Rufy3 (Protein RUFY3), Mus musculus

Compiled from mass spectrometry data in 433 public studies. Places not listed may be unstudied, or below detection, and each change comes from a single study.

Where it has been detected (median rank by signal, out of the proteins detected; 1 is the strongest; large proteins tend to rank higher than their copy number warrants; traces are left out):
- peripheral nerve; #140 of 2900 (1 study)
- hippocampal graft (Homo sapiens with Mus musculus); #340 of 7600 (1 study)
- dorsal root ganglion; #350 of 7900 (3 studies, 330 to 370)
- midbrain; #300 of 5100 (1 study)
- cortical neurons (Mus musculus with West Nile virus); #300 of 4800 (1 study)
- ventral tegmental area; #270 of 3200 (1 study)
- cultured hippocampal neurons; #330 of 4400 (1 study)
- hippocampal neurons; #460 of 7300 (2 studies, 360 to 550)
- sciatic nerve; #430 of 5500 (6 studies, 180 to 590)
- primary neurons; #420 of 5000 (2 studies, 330 to 500)
- cortical neurons; #450 of 4900 (9 studies, middle half 370 to 500)
- thalamus; #490 of 5200 (2 studies, 380 to 600)
- prefrontal cortex; #550 of 5600 (4 studies, 390 to 660)
- neural retina; #580 of 6200 (2 studies, 570 to 600)
- spinal cord; #420 of 3300 (6 studies, 250 to 740)
- cerebral cortex; #540 of 4500 (15 studies, middle half 400 to 740)
- embryo head; #690 of 7400 (1 study)
- hypothalamus; #510 of 3900 (9 studies, middle half 370 to 640)
- embryonic cerebral cortex; #660 of 6200 (2 studies, 300 to 1000)
- brain; #570 of 4300 (45 studies, middle half 410 to 690)
- striatum; #620 of 4700 (11 studies, middle half 500 to 680)
- brainstem; #660 of 5000 (2 studies, 650 to 670)
- corpus callosum; #680 of 5100 (2 studies, 660 to 710)
- mini-oocytes; #750 of 6000 (1 study)
- mixed forebrain culture; #560 of 3300 (1 study)
- forebrain excitatory neurons; #660 of 4700 (1 study)
- hippocampus; #620 of 4100 (47 studies, middle half 490 to 750)
- cortico-hippocampal neurons; #610 of 3800 (1 study)
- nucleus accumbens; #410 of 1700 (4 studies, 230 to 640)
- olfactory bulb; #770 of 5200 (2 studies, 720 to 830)
- forebrain; #770 of 4700 (2 studies, 530 to 1000)
- frontal cortex; #740 of 4200 (3 studies, 520 to 770)
- cerebellum; #700 of 3600 (11 studies, middle half 520 to 780)
- hippocampal CA pyramidal cell layer; #720 of 3800 (1 study)
- lens fiber cells; #570 of 2300 (1 study)
- retina; #670 of 3000 (16 studies, middle half 520 to 770)
- inhibitory forebrain neurons; #750 of 3800 (1 study)
- neocortex; #900 of 5100 (1 study)
- Purkinje cells; #720 of 2600 (1 study)
- dentate gyrus granule cell layer; #880 of 3700 (1 study)
- cortex; #850 of 3400 (4 studies, 520 to 1100)
- suprachiasmatic nucleus; #570 of 1500 (1 study)
- ventral mesencephalon; #570 of 1500 (1 study)
- medial forebrain bundle; #580 of 1500 (1 study)
- motor cortex; #690 of 2100 (1 study)
- medial prefrontal cortex; #750 of 2400 (1 study)
- spinal cord stem cell cultures; #1200 of 4900 (1 study)
- cortical cultures (Mus musculus with Human alphaherpesvirus 1); #1100 of 4100 (1 study)
- neural stem cells; #1400 of 6200 (2 studies, 840 to 1900)
- kidney tubules; #1400 of 6100 (2 studies, 1300 to 1400)
- caudate putamen; #680 of 1500 (1 study)
- circle of Willis; #1200 of 4000 (1 study)
- lens; #1000 of 3100 (2 studies, 870 to 1200)
- cortical cultures; #1000 of 2700 (2 studies, 680 to 1300)
- Neuro-2a cells; #1600 of 6900 (3 studies, 1400 to 1700)
- pancreatic islets; #1500 of 5900 (5 studies, 1000 to 2000)
- liver sinusoidal endothelial cells; #1700 of 6500 (1 study)
- dentate gyrus; #1300 of 3800 (2 studies, 1200 to 1500)
- neuroblastoma tumor; #1900 of 8200 (2 studies, 890 to 3000)
- neural progenitor cells; #1500 of 4600 (2 studies, 880 to 2100)
- bone marrow-derived macrophages; #1800 of 6200 (8 studies, middle half 1600 to 2000)
- muscle-tendon junction; #1300 of 3400 (1 study)
- preosteoclasts; #1700 of 5600 (1 study)
- hippocampal slice culture; #1000 of 1800 (1 study)
- tail tendon; #1200 of 2300 (1 study)
- kidney; #1900 of 5800 (18 studies, middle half 1600 to 2100)
- MIN6 cells; #1900 of 5600 (2 studies, 1600 to 2100)
- NSC-34 cells; #2000 of 6300 (1 study)
- testis; #2200 of 7200 (5 studies, 1800 to 3600)
- RAW264.7 cells (Mus musculus with Streptococcus suis); #1400 of 2800 (1 study)
- astrocytes; #2300 of 6800 (2 studies, 2100 to 2500)
- B cells; #2300 of 6800 (2 studies, 1000 to 3500)
- macrophages; #2100 of 5500 (2 studies, 2100 to 2200)
- cultured microglia; #2400 of 7000 (1 study)
- cerebral microvessels; #1400 of 2300 (1 study)
- Hoxb8-derived macrophages; #2200 of 5100 (2 studies, 1900 to 2500)
- liver; #2300 of 5400 (59 studies, middle half 2000 to 3000)
- gonadal white adipocytes; #2800 of 7600 (1 study)
- heart left ventricle; #2200 of 4700 (2 studies, 1900 to 2600)
- spinal cord macrophages; #3100 of 8400 (1 study)
- MutuDC cells; #2800 of 6400 (1 study)
- spermatocytes; #2900 of 7000 (1 study)
- C2C12 cells; #2900 of 7200 (1 study)
- skeletal muscle; #2100 of 3800 (3 studies, 1600 to 2600)
- heart; #2400 of 4600 (8 studies, middle half 2000 to 3500)
- BV-2 cells; #3100 of 8100 (1 study)
- immortalized bone marrow-derived macrophages; #2700 of 5400 (2 studies, 2100 to 3300)
- pancreatic epithelial cells; #2700 of 5400 (1 study)
- paw skin; #3000 of 6900 (2 studies, 2600 to 3400)
- soleus muscle; #2500 of 4700 (2 studies, 2300 to 2700)
- glomeruli; #3600 of 9700 (1 study)
- C2C12 myotubes; #2700 of 5300 (2 studies, 1100 to 4300)
- glomerulus; #3200 of 7200 (2 studies, 3000 to 3400)
- microglia; #3100 of 6700 (6 studies, 2500 to 5800)
- B16 cells; #3000 of 5600 (1 study)
- intestine; #3500 of 7600 (3 studies, 2300 to 3900)
- tendon; #2400 of 3600 (1 study)
- full-grown oocytes; #2600 of 4200 (1 study)
- round spermatids; #3400 of 7000 (1 study)
- brown adipose tissue; #3000 of 5300 (4 studies, 1800 to 4800)
- right atrium; #3100 of 5500 (2 studies, 2700 to 3600)
- pluripotent stem cells; #3500 of 7000 (1 study)
- mIMCD3 cells; #3100 of 5400 (1 study)
- left ventricle; #3000 of 4800 (3 studies, 2900 to 3200)
- liver endothelial cells; #2700 of 4100 (1 study)
- peritoneal macrophages; #3500 of 6800 (1 study)
- colon epithelial cells; #3600 of 7300 (2 studies, 3400 to 3900)
- primary hepatocytes; #3000 of 4900 (2 studies, 2900 to 3100)
- lung fibroblasts; #3600 of 7100 (1 study)
- podocytes; #3700 of 7400 (1 study)
- left atrium; #3200 of 5300 (2 studies, 2600 to 3700)
- large intestine; #3700 of 7300 (1 study)
- cortical GFP-negative cells; #3000 of 4700 (1 study)
- colon; #4000 of 8200 (4 studies, 3300 to 4700)
- B16-F10 cells; #3800 of 7400 (1 study)
- splenic red pulp macrophages; #3600 of 6400 (1 study)
- mast cells; #3600 of 6600 (1 study)
- RAW264.7 cells; #3000 of 4500 (2 studies, 1900 to 4200)
- lung tumor; #3400 of 5500 (1 study)
- cortical astrocytes; #3700 of 6500 (1 study)
- thoracic aorta; #4100 of 7900 (1 study)
- activated B cells; #4100 of 7800 (2 studies, 3900 to 4300)
- IMG microglial cells; #4200 of 8100 (1 study)
- subcutaneous white adipose tissue; #3700 of 6100 (3 studies, 3600 to 3900)
- N9 microglia; #3700 of 6300 (1 study)
- hepatocytes; #3800 of 6600 (3 studies, 2100 to 4200)
- spleen; #4300 of 8100 (7 studies, 2600 to 5200)
- anterior presomitic mesoderm; #4200 of 7500 (1 study)
- head; #3700 of 5800 (1 study)
- right ventricle; #3400 of 4900 (3 studies, 3000 to 3500)
- subcutaneous adipose tissue; #4500 of 8700 (1 study)
- lung adenocarcinoma cells; #3600 of 5500 (1 study)
- somites; #4200 of 7500 (1 study)
- ovary; #4400 of 7900 (1 study)
- visceral adipose tissue; #4600 of 8700 (1 study)
- adipose tissue; #4000 of 6500 (1 study)
- CD8+ T cells; #4400 of 7700 (4 studies, 4300 to 4800)
- thymus; #4500 of 7900 (2 studies, 4200 to 4700)
- stomach; #4500 of 7700 (3 studies, 3100 to 4600)
- spinal cord neural stem cells; #3700 of 5400 (1 study)
- embryonic stem cells; #4400 of 7200 (3 studies, 4000 to 4900)
- gonadal adipose tissue; #4200 of 6400 (1 study)
- bone marrow inflammatory monocytes; #4300 of 6700 (1 study)
- LM3 cells; #4000 of 5800 (1 study)
- lung; #5100 of 9100 (3 studies, 4200 to 5500)
- spermatogonia; #4500 of 7300 (1 study)
- epididymal white adipose tissue; #4400 of 6700 (2 studies, 3800 to 4900)
- brain endothelial cells; #4300 of 6400 (2 studies, 3800 to 4700)
- posterior presomitic mesoderm; #4600 of 7400 (1 study)
- T cells; #4500 of 6500 (2 studies, 4200 to 4700)
- fibroblasts; #5000 of 7900 (1 study)
- blood progenitor cells; #5100 of 8300 (1 study)
- ML-1 cells; #4700 of 7000 (1 study)
- pancreas; #5100 of 7900 (1 study)
- kidney glomerulus; #5400 of 8800 (1 study)
- small intestine; #4800 of 6900 (1 study)
- bone marrow; #5100 of 7600 (2 studies, 4100 to 6100)
- embryonic fibroblasts; #5500 of 8300 (4 studies, 3900 to 6300)

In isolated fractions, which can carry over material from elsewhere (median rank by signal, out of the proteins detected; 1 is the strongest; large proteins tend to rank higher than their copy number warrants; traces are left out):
- tail tendon, soluble fraction; #220 of 2600 (1 study)
- striatum, synaptosomes; #630 of 7800 (1 study)
- cerebral cortex, synaptoneurosomes; #680 of 8600 (1 study)
- spinal cord, insoluble fraction; #480 of 3800 (1 study)
- hippocampus, cytosol; #700 of 7800 (1 study)
- cerebral cortex, cytosol; #740 of 8200 (1 study)
- brain and spinal cord, myelin; #540 of 4400 (1 study)
- hippocampus, FACS-sorted mossy fiber synaptosomes; #440 of 2400 (1 study)
- brain, synaptoneurosomes; #630 of 4300 (1 study)
- inferior colliculus, synaptosome-enriched P2 fraction; #690 of 4700 (1 study)
- brain, synaptic vesicles; #570 of 3100 (1 study)
- hippocampus, synaptosomes; #730 of 4800 (5 studies, 400 to 1300)
- retina, membranes; #700 of 4200 (1 study)
- cerebral cortex, synaptosomes; #870 of 6400 (2 studies, 640 to 1100)
- retina photoreceptor segments, photoreceptor segments; #610 of 3000 (1 study)
- synaptosomes; #620 of 3000 (1 study)
- brain, extracellular vesicles; #470 of 1600 (2 studies, 340 to 600)
- hippocampus, P2 membrane fraction; #660 of 2900 (1 study)
- striatum synaptosomes, synaptosomes; #630 of 2500 (1 study)
- cortical neurons, membranes; #580 of 2100 (1 study)
- brain, mitochondria; #750 of 3100 (1 study)
- brain, membranes; #870 of 4000 (2 studies, 820 to 920)
- striatum, synaptic membranes; #840 of 3000 (1 study)
- retina outer nuclear layer, outer nuclear layer; #920 of 3200 (1 study)
- kidney, nuclear extract; #2000 of 7200 (1 study)
- bone marrow, cytoplasm; #2100 of 7300 (1 study)

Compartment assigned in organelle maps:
- cytoplasm; liver

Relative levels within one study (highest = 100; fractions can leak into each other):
- brain 100, kidney 30, liver 13
- cultured microglia 100, BV-2 cells 63, microglia 23
- brain 100, kidney 35, liver 25
- brain 100, kidney 21, liver 10, stomach 9, down to lung 4
- sciatic nerve 100, dorsal root ganglion 85, dorsal spinal cord 69, paw skin 9
- fractions of neural stem cells: cytosol 100, whole 96, nucleus 22

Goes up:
- cytoplasmic fraction of bone marrow cells from INR leukemic mice co-cultured with bone marrow endothelial cells; Compound 27 Elovl1 inhibitor (5 days) vs vehicle: 1.6× (n=3)
- membrane fraction of bone marrow cells from INR leukemic mice co-cultured with bone marrow endothelial cells; Compound 27 Elovl1 inhibitor (7 days) vs vehicle: 1.7× (n=3)
- decellularized extracellular matrix of colon from mice; DSS colitis day 80 vs healthy: 1.6× (n=5)
- mouse embryonic fibroblasts and early iPSC colonies during reprogramming with Yamanaka factors; day 3 vs day 0 of reprogramming, CYLD-deficient: 2× (n=3)
- mouse CCE embryonic stem cells; Lsd1 knockout vs wild type: 1.3× (n=4)
- medium conditioned for 24 h by gonadal white adipose tissue adipocytes from high-fat-diet-fed mice; medium from Atg7 knockout adipocytes vs medium from wild type adipocytes, both on high-fat diet: 1.6× (n=4)
- mini-gut organoids grown from mouse Lgr5+ intestinal stem cells in Matrigel; differentiated enterocyte-like state (Wnt inhibition with IWP-2) vs crypt-like state (Wnt stimulation with CHIR99021): 1.7× (n=3)
- mini-gut organoids grown in Matrigel from mouse Lgr5+ intestinal stem cells; differentiated (Wnt inhibition, IWP-2) vs crypt-like (Wnt stimulation, CHIR99021): 1.7× (n=3)
- cultured mouse keratinocytes co-cultured with dermal fibroblasts; Foxn1 overexpression vs GFP control, both in normoxia: 2.4×
- cultured mouse keratinocytes co-cultured with dermal fibroblasts; Foxn1 overexpression vs GFP control, both in hypoxia: 2.7×
- mouse kidney medullary (KM) cells; ethanol vs untreated, in wild-type cells: 2× (n=3)
- whole lenses of postnatal day 1 C57BL/6J mice vs whole lenses of embryonic day 15.5 C57BL/6J mice; postnatal day 1 vs embryonic day 15.5, wild type: 1.3× (n=3)
- livers of adult female mice after 24 h fasting; hepatocyte Tsc1 knockout with RagA GTP vs wild type: 1.3× (n=4)
- oocyte-like cells (mini-oocytes) induced in culture from mouse embryonic stem cells vs fully grown oocytes collected from ovaries of mice; 4F mini-oocytes (day 21) vs in vivo fully grown oocytes: 11× (n=3)
- oocyte-like cells (mini-oocytes) induced in culture from mouse embryonic stem cells vs fully grown oocytes collected from ovaries of mice; 8F mini-oocytes (day 21) vs in vivo fully grown oocytes: 7.2× (n=3)
- neocortex lysate of CD-1 mice; E15.5 vs E14: 2× (n=3)
- polysome fraction from neocortex of CD-1 mice; E17 vs E15.5: 2.2× (n=3)
- sciatic nerve of C57BL/6J mice; 14-week-old vs 4-week-old females: 1.5× (n=3)
- spleen of C57BL/6J mice; 4 weeks vs 1 week of age: 1.6× (n=10)
- in vitro polarised CD4+ T cells from spleen and lymph nodes of mice; HDAC1 knockout vs wild type, under classical Th2 polarisation: 1.5× (n=4)

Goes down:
- splenic follicular B cells from mice, sorted and activated in culture with anti-IgM and IL-4 for 24 h; Myc knockout vs control: 1.8× (n=3)
- primary B cells from mouse lymph nodes, activated in culture; LPS + IL-4 stimulation vs naive: 1.9× (n=3)
- splenic CD23+ B cells from mice, purified and stimulated in vitro; TLR9 ligand added vs none, in wild-type B cells stimulated with anti-IgM and anti-CD40: 1.4× (n=4)
- splenic CD23+ B cells from mice, purified and stimulated in vitro; TLR9 ligand added vs none, in Rock1 knockout B cells stimulated with anti-IgM and anti-CD40: 1.4× (n=4)
- B cells purified from lymph nodes of adult C57BL/6 mice; anti-CD40 (40 h) vs naive: 1.6× (n=3)
- B cells purified from lymph nodes of adult C57BL/6 mice; anti-CD40 + IL-4 (40 h) vs naive: 2.3× (n=3)
- B cells purified from lymph nodes of adult C57BL/6 mice; anti-IgM (40 h) vs naive: 1.6× (n=3)
- B cells purified from lymph nodes of adult C57BL/6 mice; anti-IgM + anti-CD40 (40 h) vs naive: 1.7× (n=3); this study has 2 more such comparisons
- EpCAM+ colonic epithelial cells sorted from distal colon of C57BL/6 mice; wild-type C. rodentium-attached cells (6 dpi) vs uninfected: 2.2× (n=3)
- EpCAM+ colonic epithelial cells sorted from distal colon of C57BL/6 mice; CRM12 C. rodentium-attached cells (6 dpi) vs uninfected: 2.2× (n=3)
- mouse embryonic stem cell-derived gastruloids; 48 h vs 0 h: 1.5× (n=3)
- intestinal epithelial cells isolated from the colon of mice; wild-type Citrobacter rodentium infection vs uninfected: 1.4× (n=2)
- kidney of adult mice; unilateral ureteral obstruction vs sham operation: 2.7× (n=5)
- whole lenses of postnatal day 1 C57BL/6J mice; K6W-Ub transgenic vs wild type, at postnatal day 1: 1.6× (n=3)
- liver of mice; HPRT1 DsiRNA lipid nanoparticles vs no lipid nanoparticles, LDLR knockout: 1.5× (n=3)
- allograft tumors of mouse melanoma cells grown in C57BL/6 mice; Ndufs4 knockout vs non-targeting control: 1.5× (n=4)
- oocytes isolated from mouse ovaries; postnatal day 5 vs day 2: 2.2× (n=6)
- oocytes isolated from mouse ovaries; postnatal day 10 vs day 5: 1.6× (n=6)
- oocytes isolated from mouse ovaries; postnatal day 15 vs day 10: 4.1× (n=6)
- synaptic membrane fraction from striatum of mice; glutamatergic neuron-specific Fbxo7 knockout vs wild type: 1.6× (n=3)

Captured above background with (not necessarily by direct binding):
- BioID streptavidin pull-downs from cultured mouse cortical neurons; TGOLN BioID pull-down vs luciferase BioID control: 2.2× (n=3)
- anti-HA pull-downs from immortalized mouse embryonic fibroblasts; LysoTag lysosome IP vs mock IP, VPS35 D620N: quantified only in D620N lysosome IP (n=6)
- streptavidin pull-downs from plantar paw skin of adult mice fed biotin water; Advillin-Cre TurboID vs Cre-negative control, both given biotin water: quantified only in TurboID peripheral terminals (n=9)
- streptavidin pull-downs from prostate of mice; Avi-PLEKHS1 pull-down vs untagged control pull-down, Pten wild type: 2.2× (n=2)
- streptavidin pull-downs from ventral midbrain of adult mice with APEX2 expressed in dopaminergic neurons; APEX2 labeling vs APEX2-negative control: 9× (n=4)

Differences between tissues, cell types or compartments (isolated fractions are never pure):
- Mus musculus; brain capillary fraction vs whole brain lysate: 7.9× lower (n=4)
- Mus musculus; isolated brain endothelial cells vs full brain tissue: 13× lower (n=4)
- Mus musculus; GFP-positive interneurons vs GFP-negative cells, both from sham mice: 4.5× higher (n=6)
- Mus musculus; GFP-positive interneurons vs GFP-negative cells, both sham: 2.2× higher (n=6)
- Mus musculus; kidney vs brain: 3.4× lower (n=2)
- Mus musculus; kidney vs brain: 2.9× lower (n=2)
- Mus musculus nuclear extract; kidney vs liver, ZT4: 2× higher (n=3)
- Mus musculus nuclear extract; kidney vs liver, ZT7: 3.3× higher (n=3)
- heart tissue of mice; left atrium vs left ventricle: 1.5× lower (n=3)
- Mus musculus; liver vs brain: 7.6× lower (n=2)
- Mus musculus; liver vs brain: 4× lower (n=2)
- Mus musculus nuclear extract; lung vs liver, ZT7: 3.3× lower (n=3)
- Mus musculus nuclear extract; lung vs liver, ZT10: 3.3× lower (n=3)
- mouse neural stem cells; nucleus vs whole cell input: 4.4× lower (n=4)
- mouse neural stem cells; nucleus vs cytosol: 4.6× lower (n=4)
- Mus musculus; pDC vs cDC2: 2.5× lower (n=4)
- Mus musculus; outer nuclear layer vs photoreceptor segments, in control mice: 1.9× lower (n=6)